== Rattus norvegicus Prkab2 (5'-AMP-activated protein kinase subunit beta-2) ==

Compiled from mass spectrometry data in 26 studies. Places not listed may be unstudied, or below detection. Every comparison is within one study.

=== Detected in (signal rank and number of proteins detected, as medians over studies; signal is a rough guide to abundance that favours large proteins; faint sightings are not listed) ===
skeletal muscle	no. 980 of 1700 (1 study)
lateral septum	no. 1900 of 3800 (1 study)
right atrium	no. 2600 of 5700 (1 study)
spinal cord	no. 2800 of 6200 (3 studies, 2400 to 4100)
left ventricle	no. 2700 of 5400 (1 study)
right ventricle	no. 2700 of 5300 (1 study)
left atrium	no. 2900 of 5600 (1 study)
hippocampus	no. 3200 of 6400 (4 studies, 2700 to 3900)
nucleus accumbens	no. 2800 of 4600 (1 study)
brain	no. 3400 of 6100 (2 studies, 2500 to 4300)
frontal cortex	no. 3300 of 5800 (2 studies, 3100 to 3500)
medial amygdala	no. 3000 of 4500 (1 study)
heart	no. 3400 of 5300 (4 studies, 1200 to 4700)
cultured neuronal cells	no. 4400 of 6300 (1 study)
neurointermediate lobe of pituitary	no. 4900 of 7400 (2 studies, 4800 to 4900)

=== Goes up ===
membrane-enriched fraction of rat L6 myoblast cell line differentiated into myotubes | 1 day of differentiation vs undifferentiated myoblasts | 1.5× (n=3)
membrane-enriched fraction of rat L6 myoblast cell line differentiated into myotubes | 3 days of differentiation vs undifferentiated myoblasts | 3.5× (n=3)
membrane-enriched fraction of rat L6 myoblast cell line differentiated into myotubes | 7-day myotubes vs undifferentiated myoblasts | 6.9× (n=3)
rat PC12 cells (total cell lysate) | ATG5 knockout vs wild type | quantified only in ATG5 KO (n=3)

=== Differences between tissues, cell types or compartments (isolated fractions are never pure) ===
Rattus norvegicus | skeletal muscle vs heart | 7× higher (n=8, technical repeats)

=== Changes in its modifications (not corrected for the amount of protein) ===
S107 phosphorylation (Q9QZH4): differentiated rat L6 myotubes | DNP vs untreated | 5.7× higher (n=4)
S107 phosphorylation (Q9QZH4): differentiated rat L6 myotubes | aripiprazole vs untreated | 5.1× higher (n=4)